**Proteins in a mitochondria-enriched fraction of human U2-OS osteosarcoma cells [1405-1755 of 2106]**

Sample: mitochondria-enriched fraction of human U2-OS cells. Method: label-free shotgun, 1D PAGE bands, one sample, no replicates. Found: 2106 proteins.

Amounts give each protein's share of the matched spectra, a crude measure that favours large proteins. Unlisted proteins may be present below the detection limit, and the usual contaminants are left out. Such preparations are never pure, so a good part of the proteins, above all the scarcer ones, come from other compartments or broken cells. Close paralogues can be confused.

| rank | gene | accession | amount (%) |
| --- | --- | --- | --- |
| 1405 | CERS2 | Q96G23 | 0.012 |
| 1406 | PRKACA | P17612 | 0.012 |
| 1407 | ILK | Q13418 | 0.012 |
| 1408 | EHD4 | Q9H223 | 0.012 |
| 1409 | SURF1 | Q15526 | 0.012 |
| 1410 | HTATIP2 | Q9BUP3 | 0.012 |
| 1411 | DNAJA2 | O60884 | 0.012 |
| 1412 | VPS45 | Q9NRW7 | 0.012 |
| 1413 | RPS17 | P08708 | 0.012 |
| 1414 | CTPS1 | P17812 | 0.012 |
| 1415 | WDR1 | O75083 | 0.012 |
| 1416 | RAN | P62826 | 0.012 |
| 1417 | QDPR | P09417 | 0.012 |
| 1418 | ARG1 | P05089 | 0.012 |
| 1419 | HEBP1 | Q9NRV9 | 0.012 |
| 1420 | NDUFAF5 | Q5TEU4 | 0.012 |
| 1421 | LRRC40 | Q9H9A6 | 0.012 |
| 1422 | ADPRS | Q9NX46 | 0.012 |
| 1423 | FIS1 | Q9Y3D6 | 0.012 |
| 1424 | NECTIN2 | Q92692 | 0.012 |
| 1425 | OXA1L | Q15070 | 0.012 |
| 1426 | ALDH1L2 | Q3SY69 | 0.012 |
| 1427 | DGAT1 | O75907 | 0.012 |
| 1428 | ANO10 | Q9NW15 | 0.012 |
| 1429 | CA2 | P00918 | 0.012 |
| 1430 | PCOLCE | Q15113 | 0.012 |
| 1431 | INF2 | Q27J81 | 0.012 |
| 1432 | TMEM106B | Q9NUM4 | 0.012 |
| 1433 | GOLGA3 | Q08378 | 0.012 |
| 1434 | NMT1 | P30419 | 0.012 |
| 1435 | PCLAF | Q15004 | 0.012 |
| 1436 | MDC1 | Q14676 | 0.012 |
| 1437 | GLUD2 | P49448 | 0.012 |
| 1438 | RPL35 | P42766 | 0.012 |
| 1439 | RAB13 | P51153 | 0.012 |
| 1440 | SH3KBP1 | Q96B97 | 0.012 |
| 1441 | TIMM29 | Q9BSF4 | 0.012 |
| 1442 | UQCC1 | Q9NVA1 | 0.012 |
| 1443 | NDUFAF3 | Q9BU61 | 0.012 |
| 1444 | PTPMT1 | Q8WUK0 | 0.012 |
| 1445 | STAT1 | P42224 | 0.012 |
| 1446 | RPS10 | P46783 | 0.012 |
| 1447 | CYP20A1 | Q6UW02 | 0.012 |
| 1448 | NUP93 | Q8N1F7 | 0.012 |
| 1449 | AUH | Q13825 | 0.012 |
| 1450 | AIFM2 | Q9BRQ8 | 0.012 |
| 1451 | SEMG1 | P04279 | 0.012 |
| 1452 | TLN2 | Q9Y4G6 | 0.012 |
| 1453 | SNX8 | Q9Y5X2 | 0.012 |
| 1454 | SKP1 | P63208 | 0.012 |
| 1455 | IGF2BP2 | Q9Y6M1 | 0.012 |
| 1456 | SH3BP1 | Q9Y3L3 | 0.012 |
| 1457 | TOP2B | Q02880 | 0.012 |
| 1458 | DAGLB | Q8NCG7 | 0.012 |
| 1459 | AP1G1 | O43747 | 0.012 |
| 1460 | SIRT3 | Q9NTG7 | 0.012 |
| 1461 | UBR4 | Q5T4S7 | 0.012 |
| 1462 | CLYBL | Q8N0X4 | 0.012 |
| 1463 | UBE2I | P63279 | 0.012 |
| 1464 | GATC | O43716 | 0.012 |
| 1465 | PTGR3 | Q8N4Q0 | 0.012 |
| 1466 | MIA2 | Q96PC5 | 0.012 |
| 1467 | RBBP4 | Q09028 | 0.012 |
| 1468 | SLAIN2 | Q9P270 | 0.012 |
| 1469 | SDC4 | P31431 | 0.012 |
| 1470 | EMC8 | O43402 | 0.012 |
| 1471 | SFXN4 | Q6P4A7 | 0.012 |
| 1472 | TRPM4 | Q8TD43 | 0.012 |
| 1473 | RMDN2 | Q96LZ7 | 0.012 |
| 1474 | PACSIN3 | Q9UKS6 | 0.012 |
| 1475 | FUCA2 | Q9BTY2 | 0.012 |
| 1476 | PRAF2 | O60831 | 0.012 |
| 1477 | LUC7L3 | O95232 | 0.012 |
| 1478 | TUBGCP3 | Q96CW5 | 0.012 |
| 1479 | MRPL27 | Q9P0M9 | 0.012 |
| 1480 | B4GALT1 | P15291 | 0.012 |
| 1481 | ERGIC1 | Q969X5 | 0.012 |
| 1482 | FRG1 | Q14331 | 0.012 |
| 1483 | PEX11B | O96011 | 0.012 |
| 1484 | SLC25A44 | Q96H78 | 0.012 |
| 1485 | NPC1 | O15118 | 0.012 |
| 1486 | ABCB8 | Q9NUT2 | 0.012 |
| 1487 | EFTUD2 | Q15029 | 0.012 |
| 1488 | ASAH1 | Q13510 | 0.012 |
| 1489 | MRPL55 | Q7Z7F7 | 0.012 |
| 1490 | NDUFB8 | O95169 | 0.012 |
| 1491 | OSBPL10 | Q9BXB5 | 0.012 |
| 1492 | SARAF | Q96BY9 | 0.012 |
| 1493 | GNAI1 | P63096 | 0.012 |
| 1494 | TRAP1 | Q12931 | 0.012 |
| 1495 | TMX4 | Q9H1E5 | 0.012 |
| 1496 | SEC11A | P67812 | 0.012 |
| 1497 | PIGK | Q92643 | 0.012 |
| 1498 | MRPL48 | Q96GC5 | 0.012 |
| 1499 | SH3PXD2B | A1X283 | 0.012 |
| 1500 | ITGB4 | P16144 | 0.012 |
| 1501 | RAB1B | Q9H0U4 | 0.012 |
| 1502 | ACTC1 | P68032 | 0.012 |
| 1503 | SLC25A20 | O43772 | 0.012 |
| 1504 | FLII | Q13045 | 0.012 |
| 1505 | GSDMD | P57764 | 0.012 |
| 1506 | YKT6 | O15498 | 0.012 |
| 1507 | SLC38A10 | Q9HBR0 | 0.012 |
| 1508 | ARHGAP1 | Q07960 | 0.012 |
| 1509 | ZNF207 | O43670 | 0.012 |
| 1510 | AUP1 | Q9Y679 | 0.012 |
| 1511 | PSMC1 | P62191 | 0.012 |
| 1512 | NUBPL | Q8TB37 | 0.012 |
| 1513 | EIF2S2 | P20042 | 0.012 |
| 1514 | MIX23 | Q4VC31 | 0.012 |
| 1515 | CPD | O75976 | 0.012 |
| 1516 | ACP2 | P11117 | 0.012 |
| 1517 | ELMO2 | Q96JJ3 | 0.012 |
| 1518 | MPC2 | O95563 | 0.012 |
| 1519 | PALS2 | Q9NZW5 | 0.012 |
| 1520 | MCUB | Q9NWR8 | 0.012 |
| 1521 | ARVCF | O00192 | 0.012 |
| 1522 | KPNA3 | O00505 | 0.012 |
| 1523 | ERC1 | Q8IUD2 | 0.01 |
| 1524 | SELENOO | Q9BVL4 | 0.01 |
| 1525 | NDUFA5 | Q16718 | 0.01 |
| 1526 | PGK1 | P00558 | 0.01 |
| 1527 | NUDT1 | P36639 | 0.01 |
| 1528 | PLCD3 | Q8N3E9 | 0.01 |
| 1529 | PTPN2 | P17706 | 0.01 |
| 1530 | PAICS | P22234 | 0.01 |
| 1531 | MRPL42 | Q9Y6G3 | 0.01 |
| 1532 | PTPRF | P10586 | 0.01 |
| 1533 | PLEC | Q15149 | 0.01 |
| 1534 | SMARCA1 | P28370 | 0.01 |
| 1535 | HNRNPL | P14866 | 0.01 |
| 1536 | SCO2 | O43819 | 0.01 |
| 1537 | RB1 | P06400 | 0.01 |
| 1538 | NT5C3A | Q9H0P0 | 0.01 |
| 1539 | COL6A3 | P12111 | 0.01 |
| 1540 | RTN3 | O95197 | 0.01 |
| 1541 | IMPDH2 | P12268 | 0.01 |
| 1542 | MDH1 | P40925 | 0.01 |
| 1543 | MRPS15 | P82914 | 0.01 |
| 1544 | ALAS1 | P13196 | 0.01 |
| 1545 | REXO2 | Q9Y3B8 | 0.01 |
| 1546 | TAOK1 | Q7L7X3 | 0.01 |
| 1547 | NDUFA7 | O95182 | 0.01 |
| 1548 | MVP | Q14764 | 0.01 |
| 1549 | ECPAS | Q5VYK3 | 0.01 |
| 1550 | FASTKD3 | Q14CZ7 | 0.01 |
| 1551 | NUDT21 | O43809 | 0.01 |
| 1552 | BUB3 | O43684 | 0.01 |
| 1553 | COX6C | P09669 | 0.01 |
| 1554 | SLC30A7 | Q8NEW0 | 0.01 |
| 1555 | RPS12 | P25398 | 0.01 |
| 1556 | MRPL32 | Q9BYC8 | 0.01 |
| 1557 | COX7A2L | O14548 | 0.01 |
| 1558 | RPL18A | Q02543 | 0.01 |
| 1559 | DDX19A/DDX19B | Q9NUU7 | 0.01 |
| 1560 | CORO7 | P57737 | 0.01 |
| 1561 | SRI | P30626 | 0.01 |
| 1562 | CBR4 | Q8N4T8 | 0.01 |
| 1563 | DPP7 | Q9UHL4 | 0.01 |
| 1564 | TMEM256 | Q8N2U0 | 0.01 |
| 1565 | LYRM4 | Q9HD34 | 0.01 |
| 1566 | MGAT1 | P26572 | 0.01 |
| 1567 | RPS26 | P62854 | 0.01 |
| 1568 | MYDGF | Q969H8 | 0.01 |
| 1569 | MMGT1 | Q8N4V1 | 0.01 |
| 1570 | MTO1 | Q9Y2Z2 | 0.01 |
| 1571 | YIF1B | Q5BJH7 | 0.01 |
| 1572 | MECR | Q9BV79 | 0.01 |
| 1573 | COL11A1 | P12107 | 0.01 |
| 1574 | CDS2 | O95674 | 0.01 |
| 1575 | HNRNPAB | Q99729 | 0.01 |
| 1576 | SSB | P05455 | 0.01 |
| 1577 | PSEN1 | P49768 | 0.01 |
| 1578 | NAPG | Q99747 | 0.01 |
| 1579 | EIF2D | P41214 | 0.01 |
| 1580 | ERGIC3 | Q9Y282 | 0.01 |
| 1581 | PLP2 | Q04941 | 0.01 |
| 1582 | STK11IP | Q8N1F8 | 0.01 |
| 1583 | PSIP1 | O75475 | 0.01 |
| 1584 | EIF6 | P56537 | 0.01 |
| 1585 | MCL1 | Q07820 | 0.01 |
| 1586 | PRRC2A | P48634 | 0.01 |
| 1587 | PSMD11 | O00231 | 0.01 |
| 1588 | RFC4 | P35249 | 0.01 |
| 1589 | FTL | P02792 | 0.01 |
| 1590 | UFSP2 | Q9NUQ7 | 0.01 |
| 1591 | CXADR | P78310 | 0.01 |
| 1592 | VTI1B | Q9UEU0 | 0.01 |
| 1593 | QPCTL | Q9NXS2 | 0.01 |
| 1594 | TXNRD1 | Q16881 | 0.01 |
| 1595 | PDF | Q9HBH1 | 0.01 |
| 1596 | PUSL1 | Q8N0Z8 | 0.01 |
| 1597 | PSMA5 | P28066 | 0.01 |
| 1598 | NOLC1 | Q14978 | 0.01 |
| 1599 | ATP6V0A2 | Q9Y487 | 0.01 |
| 1600 | SDF2L1 | Q9HCN8 | 0.01 |
| 1601 | GTF2F1 | P35269 | 0.01 |
| 1602 | SCD | O00767 | 0.01 |
| 1603 | EHD1 | Q9H4M9 | 0.01 |
| 1604 | PTK7 | Q13308 | 0.01 |
| 1605 | MUL1 | Q969V5 | 0.01 |
| 1606 | SLC4A7 | Q9Y6M7 | 0.01 |
| 1607 | ARSA | P15289 | 0.01 |
| 1608 | MTG1 | Q9BT17 | 0.01 |
| 1609 | ALG5 | Q9Y673 | 0.01 |
| 1610 | TOR1AIP1 | Q5JTV8 | 0.01 |
| 1611 | XPO5 | Q9HAV4 | 0.01 |
| 1612 | PIK3C2A | O00443 | 0.01 |
| 1613 | DOCK1 | Q14185 | 0.01 |
| 1614 | ANTKMT | Q9BQD7 | 0.01 |
| 1615 | CACNA2D1 | P54289 | 0.01 |
| 1616 | NDUFS6 | O75380 | 0.01 |
| 1617 | EIF3B | P55884 | 0.01 |
| 1618 | SNAP29 | O95721 | 0.01 |
| 1619 | FAM98A | Q8NCA5 | 0.01 |
| 1620 | HARS1 | P12081 | 0.01 |
| 1621 | CIAO2B | Q9Y3D0 | 0.01 |
| 1622 | GOLPH3 | Q9H4A6 | 0.01 |
| 1623 | COG8 | Q96MW5 | 0.01 |
| 1624 | VPS35 | Q96QK1 | 0.01 |
| 1625 | ALG1 | Q9BT22 | 0.01 |
| 1626 | COL11A2 | P13942 | 0.01 |
| 1627 | HP1BP3 | Q5SSJ5 | 0.01 |
| 1628 | YRDC | Q86U90 | 0.01 |
| 1629 | MTOR | P42345 | 0.01 |
| 1630 | TMOD3 | Q9NYL9 | 0.01 |
| 1631 | CD276 | Q5ZPR3 | 0.01 |
| 1632 | TOP1MT | Q969P6 | 0.01 |
| 1633 | AP2M1 | Q96CW1 | 0.01 |
| 1634 | SEC31A | O94979 | 0.01 |
| 1635 | DHCR7 | Q9UBM7 | 0.01 |
| 1636 | BID | P55957 | 0.01 |
| 1637 | BCL2L1 | Q07817 | 0.01 |
| 1638 | SLC12A9 | Q9BXP2 | 0.01 |
| 1639 | UBE2G2 | P60604 | 0.01 |
| 1640 | ARHGEF2 | Q92974 | 0.01 |
| 1641 | FNDC3A | Q9Y2H6 | 0.01 |
| 1642 | POMK | Q9H5K3 | 0.01 |
| 1643 | PBXIP1 | Q96AQ6 | 0.01 |
| 1644 | RIC8A | Q9NPQ8 | 0.01 |
| 1645 | MTERF1 | Q99551 | 0.01 |
| 1646 | DERL1 | Q9BUN8 | 0.01 |
| 1647 | RACGAP1 | Q9H0H5 | 0.01 |
| 1648 | PSMC3 | P17980 | 0.01 |
| 1649 | CHPF | Q8IZ52 | 0.01 |
| 1650 | PRPF19 | Q9UMS4 | 0.01 |
| 1651 | NAP1L1 | P55209 | 0.01 |
| 1652 | SNRPA1 | P09661 | 0.01 |
| 1653 | RAB5B | P61020 | 0.01 |
| 1654 | SFXN5 | Q8TD22 | 0.01 |
| 1655 | PARVA | Q9NVD7 | 0.01 |
| 1656 | DNAJB12 | Q9NXW2 | 0.01 |
| 1657 | PDSS1 | Q5T2R2 | 0.01 |
| 1658 | SLC25A29 | Q8N8R3 | 0.01 |
| 1659 | GLT8D1 | Q68CQ7 | 0.01 |
| 1660 | DTD1 | Q8TEA8 | 0.01 |
| 1661 | RCC1 | P18754 | 0.01 |
| 1662 | BAIAP2L1 | Q9UHR4 | 0.01 |
| 1663 | FKRP | Q9H9S5 | 0.01 |
| 1664 | DDX18 | Q9NVP1 | 0.01 |
| 1665 | EIF3F | O00303 | 0.01 |
| 1666 | EXT2 | Q93063 | 0.01 |
| 1667 | NDUFAF4 | Q9P032 | 0.01 |
| 1668 | PRELID1 | Q9Y255 | 0.01 |
| 1669 | HPSE | Q9Y251 | 0.01 |
| 1670 | TCF25 | Q9BQ70 | 0.01 |
| 1671 | KHSRP | Q92945 | 0.01 |
| 1672 | TGFB2 | P61812 | 0.01 |
| 1673 | RPA2 | P15927 | 0.01 |
| 1674 | MTREX | P42285 | 0.01 |
| 1675 | TYMS | P04818 | 0.01 |
| 1676 | CHSY1 | Q86X52 | 0.01 |
| 1677 | ITGA6 | P23229 | 0.01 |
| 1678 | BET1 | O15155 | 0.01 |
| 1679 | SDF4 | Q9BRK5 | 0.01 |
| 1680 | PURB | Q96QR8 | 0.01 |
| 1681 | ACTR3 | P61158 | 0.01 |
| 1682 | TOP1 | P11387 | 0.01 |
| 1683 | PCNA | P12004 | 0.01 |
| 1684 | RIDA | P52758 | 0.0083 |
| 1685 | GOLM2 | Q6P4E1 | 0.0083 |
| 1686 | MICOS13 | Q5XKP0 | 0.0083 |
| 1687 | DNAJC3 | Q13217 | 0.0083 |
| 1688 | CHST14 | Q8NCH0 | 0.0083 |
| 1689 | POLD3 | Q15054 | 0.0083 |
| 1690 | MTG2 | Q9H4K7 | 0.0083 |
| 1691 | YIPF5 | Q969M3 | 0.0083 |
| 1692 | RALY | Q9UKM9 | 0.0083 |
| 1693 | CCZ1B/CCZ1 | P86790 | 0.0083 |
| 1694 | RER1 | O15258 | 0.0083 |
| 1695 | DUS2 | Q9NX74 | 0.0083 |
| 1696 | DNLZ | Q5SXM8 | 0.0083 |
| 1697 | GHDC | Q8N2G8 | 0.0083 |
| 1698 | MYL6B | P14649 | 0.0083 |
| 1699 | IST1 | P53990 | 0.0083 |
| 1700 | ARHGDIA | P52565 | 0.0083 |
| 1701 | NF2 | P35240 | 0.0083 |
| 1702 | SPECC1L | Q69YQ0 | 0.0083 |
| 1703 | MYO1D | O94832 | 0.0083 |
| 1704 | SELENOF | O60613 | 0.0083 |
| 1705 | COPE | O14579 | 0.0083 |
| 1706 | DDX39B | Q13838 | 0.0083 |
| 1707 | RAB3B | P20337 | 0.0083 |
| 1708 | RAB23 | Q9ULC3 | 0.0083 |
| 1709 | STX18 | Q9P2W9 | 0.0083 |
| 1710 | PLSCR3 | Q9NRY6 | 0.0083 |
| 1711 | MYH13 | Q9UKX3 | 0.0083 |
| 1712 | NUDT8 | Q8WV74 | 0.0083 |
| 1713 | HNRNPH3 | P31942 | 0.0083 |
| 1714 | MRPL53 | Q96EL3 | 0.0083 |
| 1715 | HSCB | Q8IWL3 | 0.0083 |
| 1716 | PSMD13 | Q9UNM6 | 0.0083 |
| 1717 | AKAP12 | Q02952 | 0.0083 |
| 1718 | MRPS16 | Q9Y3D3 | 0.0083 |
| 1719 | GNG12 | Q9UBI6 | 0.0083 |
| 1720 | MRPS14 | O60783 | 0.0083 |
| 1721 | VKORC1L1 | Q8N0U8 | 0.0083 |
| 1722 | PSMD3 | O43242 | 0.0083 |
| 1723 | MOB1B/MOB1A | Q7L9L4 | 0.0083 |
| 1724 | STXBP2 | Q15833 | 0.0083 |
| 1725 | CDK2 | P24941 | 0.0083 |
| 1726 | CARS2 | Q9HA77 | 0.0083 |
| 1727 | AFDN | P55196 | 0.0083 |
| 1728 | PPIC | P45877 | 0.0083 |
| 1729 | POLR1G | O15446 | 0.0083 |
| 1730 | CBX3 | Q13185 | 0.0083 |
| 1731 | TMEM109 | Q9BVC6 | 0.0083 |
| 1732 | PRRC1 | Q96M27 | 0.0083 |
| 1733 | ESPL1 | Q14674 | 0.0083 |
| 1734 | SPCS1 | Q9Y6A9 | 0.0083 |
| 1735 | PRB4 | P10163 | 0.0083 |
| 1736 | MYO6 | Q9UM54 | 0.0083 |
| 1737 | POLD2 | P49005 | 0.0083 |
| 1738 | HNRNPDL | O14979 | 0.0083 |
| 1739 | ZC3H15 | Q8WU90 | 0.0083 |
| 1740 | SLC25A17 | O43808 | 0.0083 |
| 1741 | ATP12A | P54707 | 0.0083 |
| 1742 | SLC25A21 | Q9BQT8 | 0.0083 |
| 1743 | EIF3L | Q9Y262 | 0.0083 |
| 1744 | LYRM7 | Q5U5X0 | 0.0083 |
| 1745 | RPUSD4 | Q96CM3 | 0.0083 |
| 1746 | GHITM | Q9H3K2 | 0.0083 |
| 1747 | TTC19 | Q6DKK2 | 0.0083 |
| 1748 | LIAS | O43766 | 0.0083 |
| 1749 | ACP1 | P24666 | 0.0083 |
| 1750 | MRPL52 | Q86TS9 | 0.0083 |
| 1751 | ALPP | P05187 | 0.0083 |
| 1752 | ARHGAP5 | Q13017 | 0.0083 |
| 1753 | TMUB1 | Q9BVT8 | 0.0083 |
| 1754 | PSMC6 | P62333 | 0.0083 |
| 1755 | TRIOBP | Q9H2D6 | 0.0083 |